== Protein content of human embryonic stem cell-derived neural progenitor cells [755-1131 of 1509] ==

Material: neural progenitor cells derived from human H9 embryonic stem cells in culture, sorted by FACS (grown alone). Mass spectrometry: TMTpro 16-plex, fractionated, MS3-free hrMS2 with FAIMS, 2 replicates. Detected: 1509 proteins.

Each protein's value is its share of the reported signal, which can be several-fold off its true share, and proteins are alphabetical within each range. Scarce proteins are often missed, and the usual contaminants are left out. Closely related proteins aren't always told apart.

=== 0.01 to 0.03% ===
- A0A096LPI6, Utp12 domain-containing protein
- AASDHPPT, L-aminoadipate-semialdehyde dehydrogenase-phosphopantetheinyl transferase [Q9NRN7]
- ACADVL, Very long-chain specific acyl-CoA dehydrogenase, mitochondrial [P49748]
- ACIN1, Apoptotic chromatin condensation inducer in the nucleus [Q9UKV3]
- ACO1, Cytoplasmic aconitate hydratase [P21399]
- ACTB, Actin, cytoplasmic 1 [A0A2R8Y793]
- ADD1, Alpha-adducin [P35611]
- AIMP1, Aminoacyl tRNA synthase complex-interacting multifunctional protein 1 [Q12904]
- AKAP12, A-kinase anchor protein 12 [Q02952]
- ALDH6A1, Methylmalonate-semialdehyde/malonate-semialdehyde dehydrogenase [acylating], mitochondrial [Q02252]
- ALYREF, THO complex subunit 4 [Q86V81]
- AP2M1, AP-2 complex subunit mu [Q96CW1]
- ARF6, ADP-ribosylation factor 6 [P62330]
- ARFGAP2, ADP-ribosylation factor GTPase-activating protein 2 [Q8N6H7]
- ARFIP1, Arfaptin-1 [P53367]
- ARID1A, AT-rich interactive domain-containing protein 1A [O14497]
- ARMT1, Damage-control phosphatase ARMT1 [Q9H993]
- ATOX1, Copper transport protein ATOX1 [O00244]
- ATP1A1, Sodium/potassium-transporting ATPase subunit alpha-1 [P05023]
- ATP5PD, ATP synthase peripheral stalk subunit d, mitochondrial [O75947]
- ATP6V1A, V-type proton ATPase catalytic subunit A [P38606]
- ATP6V1E1, V-type proton ATPase subunit E 1 [P36543]
- BANF1, Barrier-to-autointegration factor [O75531]
- BASP1, Brain acid soluble protein 1 [P80723]
- BCAT1, Branched-chain-amino-acid aminotransferase, cytosolic [P54687]
- BCCIP, BRCA2 and CDKN1A-interacting protein [Q9P287]
- BLVRA, Biliverdin reductase A [P53004]
- BRD4, Bromodomain-containing protein 4 [O60885]
- CANX, Calnexin [P27824]
- CAP2, Adenylyl cyclase-associated protein 2 [P40123]
- CASP3, Caspase-3 [P42574]
- CAST, Calpastatin [P20810]
- CBS, Cystathionine beta-synthase [P35520]
- CCAR1, Cell division cycle and apoptosis regulator protein 1 [Q8IX12]
- CD2BP2, CD2 antigen cytoplasmic tail-binding protein 2 [O95400]
- CD44, CD44 antigen [P16070]
- CFDP1, Craniofacial development protein 1 [Q9UEE9]
- CKAP5, Cytoskeleton-associated protein 5 [Q14008]
- CLTA, Clathrin light chain A [P09496]
- CMBL, Carboxymethylenebutenolidase homolog [Q96DG6]
- CNOT1, CCR4-NOT transcription complex subunit 1 [A5YKK6]
- CNPY3, Protein canopy homolog 3 [Q9BT09]
- COPG2, Coatomer subunit gamma-2 [Q9UBF2]
- COPS5, COP9 signalosome complex subunit 5 [Q92905]
- COPZ1, Coatomer subunit zeta-1 [P61923]
- CORO1B, Coronin-1B [Q9BR76]
- CPNE3, Copine-3 [O75131]
- CPVL, Probable serine carboxypeptidase CPVL [Q9H3G5]
- CRIPT, Cysteine-rich PDZ-binding protein [Q9P021]
- CRK, Adapter molecule crk [P46108]
- CTBP1, C-terminal-binding protein 1 [Q13363]
- CTNNB1, Catenin beta-1 [P35222]
- CTNND1, Catenin delta-1 [O60716]
- DBNL, Drebrin-like protein [Q9UJU6]
- DCLK2, Serine/threonine-protein kinase DCLK2 [Q8N568]
- DDX19A, ATP-dependent RNA helicase DDX19A [Q9NUU7]
- DDX42, ATP-dependent RNA helicase DDX42 [Q86XP3]
- DIABLO, Diablo IAP-binding mitochondrial protein [Q9NR28]
- DIAPH1, Protein diaphanous homolog 1 [O60610]
- DIS3, Exosome complex exonuclease RRP44 [Q9Y2L1]
- DLD, Dihydrolipoyl dehydrogenase, mitochondrial [P09622]
- DLGAP4, Disks large-associated protein 4 [Q9Y2H0]
- DNM1L, Dynamin-1-like protein [O00429]
- DUT, Deoxyuridine 5'-triphosphate nucleotidohydrolase, mitochondrial [P33316]
- DYNC1I2, Cytoplasmic dynein 1 intermediate chain 2 [Q13409]
- DYNLL1, Dynein light chain 1, cytoplasmic [P63167]
- EIF2S2, Eukaryotic translation initiation factor 2 subunit 2 [P20042]
- EIF3D, Eukaryotic translation initiation factor 3 subunit D [O15371]
- EIF3G, Eukaryotic translation initiation factor 3 subunit G [O75821]
- EIF3H, Eukaryotic translation initiation factor 3 subunit H [O15372]
- EIF4B, Eukaryotic translation initiation factor 4B [P23588]
- EIF4G2, Eukaryotic translation initiation factor 4 gamma 2 [P78344]
- ELAVL1, ELAV-like protein 1 [Q15717]
- EML4, Echinoderm microtubule-associated protein-like 4 [Q9HC35]
- EPPK1, Epiplakin [P58107]
- ERH, Enhancer of rudimentary homolog [P84090]
- ERLIN2, Erlin-2 [O94905]
- EXOC5, Exocyst complex component 5 [O00471]
- EXOSC9, Exosome complex component RRP45 [Q06265]
- FBL, rRNA 2'-O-methyltransferase fibrillarin [P22087]
- FBP2, Fructose-1,6-bisphosphatase isozyme 2 [O00757]
- FEN1, Flap endonuclease 1 [P39748]
- FIS1, Mitochondrial fission 1 protein [Q9Y3D6]
- FUBP3, Far upstream element-binding protein 3 [Q96I24]
- GAP43, Neuromodulin [P17677]
- GCN1, Stalled ribosome sensor GCN1 [Q92616]
- GGCT, Gamma-glutamylcyclotransferase [O75223]
- GLUL, Glutamine synthetase [P15104]
- GNAO1, Guanine nucleotide-binding protein G(o) subunit alpha [P09471]
- GNPNAT1, Glucosamine 6-phosphate N-acetyltransferase [Q96EK6]
- GOLPH3, Golgi phosphoprotein 3 [Q9H4A6]
- GOT1, Aspartate aminotransferase, cytoplasmic [P17174]
- GPC4, Glypican-4 [O75487]
- H3-3A, Histone H3.3 [P84243]
- H3C1, Histone H3.1 [P68431]
- HADH, Hydroxyacyl-coenzyme A dehydrogenase, mitochondrial [Q16836]
- HAT1, Histone acetyltransferase type B catalytic subunit [O14929]
- HDAC1, Histone deacetylase 1 [Q13547]
- HDAC6, Protein deacetylase HDAC6 [Q9UBN7]
- HDLBP, High density lipoprotein binding protein (Vigilin), isoform CRA_a [A0A024R4E5]
- HEBP2, Heme-binding protein 2 [Q9Y5Z4]
- HGS, Hepatocyte growth factor-regulated tyrosine kinase substrate [O14964]
- HK1, Hexokinase-1 [P19367]
- HLA-A, HLA class I histocompatibility antigen, A alpha chain [P04439]
- HMGA1, High mobility group protein HMG-I/HMG-Y [P17096]
- HNRNPLL, Heterogeneous nuclear ribonucleoprotein L-like [Q8WVV9]
- HSD17B10, 3-hydroxyacyl-CoA dehydrogenase type-2 [Q99714]
- IDH3A, Isocitrate dehydrogenase [NAD] subunit alpha, mitochondrial [P50213]
- KLC1, Kinesin light chain 1 [Q07866]
- KPNA3, Importin subunit alpha-4 [O00505]
- KPNA4, Importin subunit alpha-3 [O00629]
- LAMB1, Laminin subunit beta-1 [P07942]
- LAMTOR2, Ragulator complex protein LAMTOR2 [Q9Y2Q5]
- LASP1, LIM and SH3 domain protein 1 [Q14847]
- LGALS3, Galectin-3 [P17931]
- LRRC40, Leucine-rich repeat-containing protein 40 [Q9H9A6]
- MANF, Mesencephalic astrocyte-derived neurotrophic factor [P55145]
- MAPRE3, Microtubule-associated protein RP/EB family member 3 [Q9UPY8]
- MARS1, Methionine--tRNA ligase, cytoplasmic [P56192]
- MAT2B, Methionine adenosyltransferase 2 subunit beta [Q9NZL9]
- MTA1, Metastasis-associated protein MTA1 [Q13330]
- MTAP, S-methyl-5'-thioadenosine phosphorylase [Q13126]
- MVD, Diphosphomevalonate decarboxylase [P53602]
- MVP, Major vault protein [Q14764]
- MYDGF, Myeloid-derived growth factor [Q969H8]
- MYH14, Myosin-14 [Q7Z406]
- NAE1, NEDD8-activating enzyme E1 regulatory subunit [Q13564]
- NAGK, N-acetyl-D-glucosamine kinase [Q9UJ70]
- NAP1L4, Nucleosome assembly protein 1-like 4 [Q99733]
- NCBP2, Nuclear cap-binding protein subunit 2 [P52298]
- NCOA5, Nuclear receptor coactivator 5 [Q9HCD5]
- NEDD8, Ubiquitin-like protein NEDD8 [Q15843]
- NEFL, Neurofilament light polypeptide [P07196]
- NHERF1, Na(+)/H(+) exchange regulatory cofactor NHE-RF1 [O14745]
- NMT1, Glycylpeptide N-tetradecanoyltransferase 1 [P30419]
- NOC2L, Nucleolar complex protein 2 homolog [Q9Y3T9]
- NPLOC4, Nuclear protein localization protein 4 homolog [Q8TAT6]
- NSFL1C, NSFL1 cofactor p47 [Q9UNZ2]
- NT5C2, Cytosolic purine 5'-nucleotidase [P49902]
- NTNG1, Netrin-G1 [Q9Y2I2]
- NUCB1, Nucleobindin-1 [Q02818]
- NUCB2, Nucleobindin-2 [P80303]
- NUP155, Nuclear pore complex protein Nup155 [O75694]
- NUP37, Nucleoporin Nup37 [Q8NFH4]
- NUP54, Nucleoporin p54 [Q7Z3B4]
- NUP62, Nuclear pore glycoprotein p62 [P37198]
- NUTF2, Nuclear transport factor 2 [P61970]
- OGT, UDP-N-acetylglucosamine--peptide N-acetylglucosaminyltransferase 110 kDa subunit [O15294]
- OXCT1, Succinyl-CoA:3-ketoacid coenzyme A transferase 1, mitochondrial [P55809]
- OXSR1, Serine/threonine-protein kinase OSR1 [O95747]
- PAK3, Serine/threonine-protein kinase PAK 3 [O75914]
- PALLD, Palladin [Q8WX93]
- PBDC1, Protein PBDC1 [Q9BVG4]
- PDCD5, Programmed cell death protein 5 [O14737]
- PDHA1, Pyruvate dehydrogenase E1 component subunit alpha, somatic form, mitochondrial [P08559]
- PDXK, Pyridoxal kinase [O00764]
- PEA15, Astrocytic phosphoprotein PEA-15 [Q15121]
- PELP1, Proline-, glutamic acid- and leucine-rich protein 1 [Q8IZL8]
- PFDN2, Prefoldin subunit 2 [Q9UHV9]
- PFKM, ATP-dependent 6-phosphofructokinase, muscle type [P08237]
- PFKP, ATP-dependent 6-phosphofructokinase, platelet type [Q01813]
- PGLS, 6-phosphogluconolactonase [O95336]
- PGM1, Phosphoglucomutase-1 [P36871]
- PGM2, Phosphopentomutase [Q96G03]
- PHB2, Prohibitin-2 [Q99623]
- PHF5A, PHD finger-like domain-containing protein 5A [Q7RTV0]
- PNP, Purine nucleoside phosphorylase [P00491]
- PPA2, Inorganic pyrophosphatase 2, mitochondrial [Q9H2U2]
- PPID, Peptidyl-prolyl cis-trans isomerase D [Q08752]
- PPIF, Peptidyl-prolyl cis-trans isomerase F, mitochondrial [P30405]
- PPIL3, Peptidyl-prolyl cis-trans isomerase-like 3 [Q9H2H8]
- PPME1, Protein phosphatase methylesterase 1 [Q9Y570]
- PPP1R14B, Protein phosphatase 1 regulatory subunit 14B [Q96C90]
- PPP4R3A, Serine/threonine-protein phosphatase 4 regulatory subunit 3A [Q6IN85]
- PPP5C, Serine/threonine-protein phosphatase 5 [P53041]
- PPP6C, Serine/threonine-protein phosphatase 6 catalytic subunit [O00743]
- PPP6R3, Serine/threonine-protein phosphatase 6 regulatory subunit 3 [Q5H9R7]
- PREP, Prolyl endopeptidase [P48147]
- PRKAG1, 5'-AMP-activated protein kinase subunit gamma-1 [P54619]
- PRKAR1A, cAMP-dependent protein kinase type I-alpha regulatory subunit [P10644]
- PRKAR2B, cAMP-dependent protein kinase type II-beta regulatory subunit [P31323]
- PRPS1, Ribose-phosphate pyrophosphokinase 1 [P60891]
- PRPS2, Ribose-phosphate pyrophosphokinase 2 [P11908]
- PSMA1, Proteasome subunit alpha type-1 [P25786]
- PSMA2, Proteasome subunit alpha type-2 [P25787]
- PSMB7, Proteasome subunit beta type-7 [Q99436]
- PSMD14, 26S proteasome non-ATPase regulatory subunit 14 [O00487]
- PSMD7, 26S proteasome non-ATPase regulatory subunit 7 [P51665]
- PSMD9, 26S proteasome non-ATPase regulatory subunit 9 [O00233]
- PSME2, Proteasome activator complex subunit 2 [Q9UL46]
- PSME3, Proteasome activator complex subunit 3 [P61289]
- PTMS, Parathymosin [P20962]
- QDPR, Dihydropteridine reductase [P09417]
- RAB2B, Ras-related protein Rab-2B [Q8WUD1]
- RAB7A, Ras-related protein Rab-7a [P51149]
- RAD50, DNA repair protein RAD50 [Q92878]
- RALA, Ras-related protein Ral-A [P11233]
- RAP1BL, Ras-related protein Rap-1b-like protein [A6NIZ1]
- RAP1GDS1, Rap1 GTPase-GDP dissociation stimulator 1 [P52306]
- RECQL, ATP-dependent DNA helicase Q1 [P46063]
- RHEB, GTP-binding protein Rheb [Q15382]
- RNASET2, Ribonuclease T2 [O00584]
- RNPEP, Aminopeptidase B [Q9H4A4]
- RPL13, Large ribosomal subunit protein eL13 [P26373]
- RPL18, Large ribosomal subunit protein eL18 [Q07020]
- RPL19, Large ribosomal subunit protein eL19 [P84098]
- RPL23, Large ribosomal subunit protein uL14 [P62829]
- RPL27A, Large ribosomal subunit protein uL15 [P46776]
- RPL3, Large ribosomal subunit protein uL3 [P39023]
- RPL36, Large ribosomal subunit protein eL36 [Q9Y3U8]
- RPL4, Large ribosomal subunit protein uL4 [P36578]
- RPL6, Large ribosomal subunit protein eL6 [Q02878]
- RPL9, Large ribosomal subunit protein uL6 [P32969]
- RPS11, Small ribosomal subunit protein uS17 [P62280]
- RPS13, Small ribosomal subunit protein uS15 [P62277]
- RPS17, Small ribosomal subunit protein eS17 [P08708]
- RPS21, Small ribosomal subunit protein eS21 [P63220]
- RPS4X, Small ribosomal subunit protein eS4, X isoform [P62701]
- RPS6, Small ribosomal subunit protein eS6 [P62753]
- RPS7, Small ribosomal subunit protein eS7 [P62081]
- RPS8, Small ribosomal subunit protein eS8 [P62241]
- S100A10, Protein S100-A10 [P60903]
- SAR1B, Small COPII coat GTPase SAR1B [Q9Y6B6]
- SART3, Spliceosome associated factor 3, U4/U6 recycling protein [Q15020]
- SBDS, Ribosome maturation protein SBDS [Q9Y3A5]
- SDHA, Succinate dehydrogenase [ubiquinone] flavoprotein subunit, mitochondrial [P31040]
- SEC16A, Protein transport protein Sec16A [O15027]
- SEC24C, Protein transport protein Sec24C [P53992]
- SELENBP1, Methanethiol oxidase [Q13228]
- SEPTIN3, Neuronal-specific septin-3 [Q9UH03]
- SEPTIN5, Septin-5 [Q99719]
- SH3PXD2B, SH3 and PX domain-containing protein 2B [A1X283]
- SHTN1, Shootin-1 [A0MZ66]
- SKIC8, Superkiller complex protein 8 [Q9GZS3]
- SLK, STE20-like serine/threonine-protein kinase [Q9H2G2]
- SMC4, Structural maintenance of chromosomes protein 4 [Q9NTJ3]
- SNRPC, U1 small nuclear ribonucleoprotein C [P09234]
- SNRPE, Small nuclear ribonucleoprotein E [P62304]
- SNRPGP15, Putative small nuclear ribonucleoprotein G-like protein 15 [A8MWD9]
- SNX1, Sorting nexin-1 [Q13596]
- SPARC, SPARC [P09486]
- SRI, Sorcin [P30626]
- SRM, Spermidine synthase [P19623]
- SRRM1, Serine/arginine repetitive matrix protein 1 [Q8IYB3]
- SRSF11, Serine/arginine-rich splicing factor 11 [Q05519]
- SSBP1, Single-stranded DNA-binding protein, mitochondrial [Q04837]
- STOML2, Stomatin-like protein 2, mitochondrial [Q9UJZ1]
- SUCLG2, Succinate--CoA ligase [GDP-forming] subunit beta, mitochondrial [Q96I99]
- SUGT1, Protein SGT1 homolog [Q9Y2Z0]
- SUMO1, Small ubiquitin-related modifier 1 [P63165]
- TARDBP, TAR DNA-binding protein 43 [Q13148]
- TCEAL3, Transcription elongation factor A protein-like 3 [Q969E4]
- TCERG1, Transcription elongation regulator 1 [O14776]
- TCOF1, Treacle protein [Q13428]
- TIPRL, TIP41-like protein [O75663]
- TMOD3, Tropomodulin-3 [Q9NYL9]
- TMSB10, Thymosin beta-10 [P63313]
- TOP2B, DNA topoisomerase 2-beta [Q02880]
- TRAP1, Heat shock protein 75 kDa, mitochondrial [Q12931]
- TRNT1, CCA tRNA nucleotidyltransferase 1, mitochondrial [Q96Q11]
- TUBA1C, Tubulin alpha-1C chain [Q9BQE3]
- TXLNA, Alpha-taxilin [P40222]
- TXNDC17, Thioredoxin domain-containing protein 17 [Q9BRA2]
- U2SURP, U2 snRNP-associated SURP motif-containing protein [O15042]
- UBA6, Ubiquitin-like modifier-activating enzyme 6 [A0AVT1]
- UBE2D2, Ubiquitin-conjugating enzyme E2 D2 [P62837]
- UNC119B, Protein unc-119 homolog B [A6NIH7]
- USP39, Ubiquitin carboxyl-terminal hydrolase 39 [Q53GS9]
- USP9X, Ubiquitin carboxyl-terminal hydrolase 9X [Q93008]
- VARS1, Valine--tRNA ligase [P26640]
- VASP, Vasodilator-stimulated phosphoprotein [P50552]
- VAT1, Synaptic vesicle membrane protein VAT-1 homolog [Q99536]
- VCL, Vinculin [P18206]
- VDAC1, Non-selective voltage-gated ion channel VDAC1 [P21796]
- VGF, Neurosecretory protein VGF [O15240]
- WARS1, Tryptophan--tRNA ligase, cytoplasmic [P23381]
- XPNPEP1, Xaa-Pro aminopeptidase 1 [Q9NQW7]
- XPO5, Exportin-5 [Q9HAV4]
- YBX3, Y-box-binding protein 3 [P16989]
- YLPM1, YLP motif-containing protein 1 [P49750]
- ZYX, Zyxin [Q15942]

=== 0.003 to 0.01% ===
- ADD2, Beta-adducin [P35612]
- ADSS2, Adenylosuccinate synthetase isozyme 2 [P30520]
- ALDH18A1, Delta-1-pyrroline-5-carboxylate synthase [P54886]
- AP2A1, AP-2 complex subunit alpha-1 [O95782]
- AP2A2, AP-2 complex subunit alpha-2 [O94973]
- AP2S1, AP-2 complex subunit sigma [P53680]
- ASAH1, Acid ceramidase [Q13510]
- ASH2L, Set1/Ash2 histone methyltransferase complex subunit ASH2 [Q9UBL3]
- ASNS, Asparagine synthetase [glutamine-hydrolyzing] [P08243]
- ATAT1, Alpha-tubulin N-acetyltransferase 1 [Q5SQI0]
- CARS1, Cysteine--tRNA ligase, cytoplasmic [P49589]
- CCDC50, Coiled-coil domain-containing protein 50 [Q8IVM0]
- CHMP5, Charged multivesicular body protein 5 [Q9NZZ3]
- CNN2, Calponin-2 [Q99439]
- CPNE1, Copine-1 [Q99829]
- CST3, Cystatin-C [P01034]
- CSTF2T, Cleavage stimulation factor subunit 2 tau variant [Q9H0L4]
- CTSC, Dipeptidyl peptidase 1 [P53634]
- CUL4B, Cullin-4B [Q13620]
- DSP, Desmoplakin [P15924]
- ECI2, Enoyl-CoA delta isomerase 2 [O75521]
- EIF6, Eukaryotic translation initiation factor 6 [P56537]
- FAHD2A, Oxaloacetate tautomerase FAHD2A, mitochondrial [Q96GK7]
- FIP1L1, Pre-mRNA 3'-end-processing factor FIP1 [Q6UN15]
- FTO, Alpha-ketoglutarate-dependent dioxygenase FTO [Q9C0B1]
- GNPDA1, Glucosamine-6-phosphate deaminase 1 [P46926]
- GRHPR, Glyoxylate reductase/hydroxypyruvate reductase [Q9UBQ7]
- GSPT1, Eukaryotic peptide chain release factor GTP-binding subunit ERF3A [P15170]
- HEXA, Beta-hexosaminidase subunit alpha [P06865]
- HNRNPUL2, Heterogeneous nuclear ribonucleoprotein U-like protein 2 [Q1KMD3]
- IGF2BP2, Insulin-like growth factor 2 mRNA-binding protein 2 [Q9Y6M1]
- INTS3, Integrator complex subunit 3 [Q68E01]
- IPO7, Importin-7 [O95373]
- LGALS3BP, Galectin-3-binding protein [Q08380]
- LUC7L, Putative RNA-binding protein Luc7-like 1 [Q9NQ29]
- ME1, NADP-dependent malic enzyme [P48163]
- MEA1, Male-enhanced antigen 1 [Q16626]
- MMAB, Corrinoid adenosyltransferase MMAB [Q96EY8]
- MSH6, DNA mismatch repair protein Msh6 [P52701]
- MYOF, Myoferlin [Q9NZM1]
- NAXE, NAD(P)H-hydrate epimerase [Q8NCW5]
- NDUFS3, NADH dehydrogenase [ubiquinone] iron-sulfur protein 3, mitochondrial [O75489]
- NIBAN2, Protein Niban 2 [Q96TA1]
- NIPSNAP1, Protein NipSnap homolog 1 [Q9BPW8]
- NME1, Nucleoside diphosphate kinase A [P15531]
- NOSIP, Nitric oxide synthase-interacting protein [Q9Y314]
- OCRL, Inositol polyphosphate 5-phosphatase OCRL [Q01968]
- OGA, Protein O-GlcNAcase [O60502]
- OGDH, 2-oxoglutarate dehydrogenase complex component E1 [Q02218]
- PAFAH1B3, Platelet-activating factor acetylhydrolase IB subunit alpha1 [Q15102]
- PCYOX1, Prenylcysteine oxidase 1 [Q9UHG3]
- PDCL3, Phosducin-like protein 3 [Q9H2J4]
- PICALM, Phosphatidylinositol-binding clathrin assembly protein [Q13492]
- PLOD3, Multifunctional procollagen lysine hydroxylase and glycosyltransferase LH3 [O60568]
- PLPBP, Pyridoxal phosphate homeostasis protein [O94903]
- PPP1R12A, Protein phosphatase 1 regulatory subunit 12A [O14974]
- PRMT5, Protein arginine N-methyltransferase 5 [O14744]
- PSMB4, Proteasome subunit beta type-4 [P28070]
- PTPN23, Tyrosine-protein phosphatase non-receptor type 23 [Q9H3S7]
- RAB14, Ras-related protein Rab-14 [P61106]
- RAB1B, Ras-related protein Rab-1B [Q9H0U4]
- RAB3A, Ras-related protein Rab-3A [P20336]
- RAB3GAP1, Rab3 GTPase-activating protein catalytic subunit [Q15042]
- RABGAP1, Rab GTPase-activating protein 1 [Q9Y3P9]
- RANGAP1, Ran GTPase-activating protein 1 [P46060]
- RBM22, Pre-mRNA-splicing factor RBM22 [Q9NW64]
- RBM3, RNA-binding protein 3 [P98179]
- RPL23A, Large ribosomal subunit protein uL23 [P62750]
- RPL39P5, Putative ribosomal protein eL39-like 5 [Q59GN2]
- SCG2, Secretogranin-2 [P13521]
- SEC23A, Protein transport protein Sec23A [Q15436]
- SEC31A, Protein transport protein Sec31A [O94979]
- SELENOF, Selenoprotein F [O60613]
- SELENOH, Selenoprotein H [Q8IZQ5]
- SEPHS1, Selenide, water dikinase 1 [P49903]
- SMAP, Small acidic protein [O00193]
- SMCHD1, Structural maintenance of chromosomes flexible hinge domain-containing protein 1 [A6NHR9]
- SON, Protein SON [P18583]
- SORD, Sorbitol dehydrogenase [Q00796]
- STARD10, START domain-containing protein 10 [Q9Y365]
- STAT1, Signal transducer and activator of transcription 1-alpha/beta [P42224]
- SUCLG1, Succinate--CoA ligase [ADP/GDP-forming] subunit alpha, mitochondrial [P53597]
- TFG, Protein TFG [Q92734]
- TIMM9, Mitochondrial import inner membrane translocase subunit Tim9 [Q9Y5J7]
- TMPO, Lamina-associated polypeptide 2, isoform alpha [P42166]
- TNPO3, Transportin-3 [Q9Y5L0]
- TPD52, Tumor protein D52 [P55327]
- TST, Thiosulfate sulfurtransferase [Q16762]
- UBA3, NEDD8-activating enzyme E1 catalytic subunit [Q8TBC4]
- UBE2K, Ubiquitin-conjugating enzyme E2 K [P61086]
- UBE2V1, Ubiquitin-conjugating enzyme E2 variant 1 [Q13404]
- UQCRB, Cytochrome b-c1 complex subunit 7 [P14927]
- WDR44, WD repeat-containing protein 44 [Q5JSH3]
- WDR77, Methylosome protein WDR77 [Q9BQA1]
- ZMAT2, Zinc finger matrin-type protein 2 [Q96NC0]
- ZNF207, BUB3-interacting and GLEBS motif-containing protein ZNF207 [O43670]